**PSMB4 Proteasome subunit beta type-4, Macaca fascicularis**

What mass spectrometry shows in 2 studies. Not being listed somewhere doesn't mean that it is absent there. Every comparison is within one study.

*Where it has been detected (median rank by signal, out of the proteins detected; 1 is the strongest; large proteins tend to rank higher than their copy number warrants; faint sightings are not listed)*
cerebral cortex  no. 1200 of 5300 (1 study)
sperm  no. 700 of 1500 (1 study)
spinal cord  no. 2300 of 5200 (1 study)